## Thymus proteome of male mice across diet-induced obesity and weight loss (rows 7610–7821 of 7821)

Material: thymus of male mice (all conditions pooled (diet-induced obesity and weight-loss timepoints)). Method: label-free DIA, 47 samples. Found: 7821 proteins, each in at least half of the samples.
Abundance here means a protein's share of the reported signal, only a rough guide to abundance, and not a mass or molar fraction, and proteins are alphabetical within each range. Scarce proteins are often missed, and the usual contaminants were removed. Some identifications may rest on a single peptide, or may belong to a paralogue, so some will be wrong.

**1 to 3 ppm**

* Adcy9
* Ag2
* Ankh
* Atp1b2
* Bche
* Bpifa2
* Brca1
* Camkv
* Cavin4
* Cela1
* Cep128
* Cisd3
* Cops9
* Dusp10
* Dvl1
* Ecm2
* Fndc3b
* G2e3
* Gabarap
* Galnt17
* Gchfr
* Gng11
* Gnmt
* Grin2d
* Hsd3b7
* Hyls1
* Ice1
* Ifi44
* Kctd2
* Kctd5
* Kmt2c
* Kmt2e
* Lrsam1
* Mapkapk3
* Mast2
* Mcm10
* Myl2
* Narf
* Pak3
* Pcgf5
* Pde4dip
* Peak1
* Plod2
* Ppp1r1b
* Ptchd3
* Ptov1
* Pxmp2
* Glutaredoxin-like protein C5orf63 homolog (Q9CWB7)
* Rab42
* Rb1cc1
* Rchy1
* Rnf14
* S1pr4
* Scrn1
* Sftpd
* Slc2a13
* Slc35e2a
* Slc39a14
* Soat2
* St8sia1
* Tlcd2
* Tmem154
* Topors
* Tspan4
* Tuft1
* Txndc11
* Usp6nl
* Wdr62
* Wipf2
* Wscd1
* Zbtb17
* Zc3h12d
* Znf672
* Znf703

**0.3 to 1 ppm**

* Abcc10
* Adat1
* Adra2a
* Aen
* Agtpbp1
* Arhgap42
* Arhgap6
* Arhgef37
* Aspm
* Atg4c
* Atp7a
* Atxn7l3
* Cadm3
* Cav3
* Cdin1
* Cep78
* Cinp
* Clvs2
* Cnksr3
* Cuedc1
* Cyp39a1
* Dhdds
* Dmpk
* Dnajc28
* Dnmt3b
* E2f3
* Eef2kmt
* Erg
* Fam117b
* Fam83f
* Fcgr1
* Fezf1
* Fgd5
* Gcsh
* Gna15
* Gprasp2
* Gsdma2/Gsdma3/Gsdma
* Gtse1
* Gzf1
* Hexim2
* Il4r
* Iqch
* Kash5
* Kctd4
* Lnx2
* Lrrc38
* Lvrn
* Map6
* Mapk13
* Mbd4
* Mrm1
* Myom3
* Mysm1
* Myzap
* Npr3
* Oip5
* Osmr
* Otud1
* Pard3b
* Pbld2/Pbld1
* Pcbd1
* Pcnx2
* Pcsk1n
* Pex12
* Pigm
* Plek2
* Plxna2
* Pou2af1
* Ranbp6
* Rapgef3
* Rapgef5
* Rbm18
* Reck
* Recql4
* Reg3b
* Repin1
* Rin1
* Rmi1
* Rps6kc1
* S1pr1
* Sardh
* Sdccag8
* Sdk2
* Slc22a23
* Slc25a14
* Snapc1
* Stfa3
* Tlr12
* Tm7sf2
* Tmem39a
* Tmem40
* Tmem87b
* Tmub2
* Tnfaip8l1
* Trarg1
* Ttc17
* Twnk
* Usp33
* Usp45
* Uvssa
* Vangl2
* Vat1l
* Xylb
* Xylt1
* Yaf2
* Zc3h10
* Znf518a
* Zscan2

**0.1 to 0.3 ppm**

* Bhlha15
* Cep72
* Coa6
* Kifc3
* Lcmt2
* Lrrc75a
* Mtg1
* Mxd3
* Nsg2
* Phldb1
* Pomt2
* Rpain
* Rtkn2
* Shank2
* Slc67a1
* Slc7a10
* Smox
* Tm6sf2
* Tmem9
* Topaz1
* Ttc34
* Usp46
* Zbtb24
* Zcchc7
* Zik1

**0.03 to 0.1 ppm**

* Arl13b
* Nwd1
* Tmem208
* Unc5cl

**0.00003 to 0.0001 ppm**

* Stk32b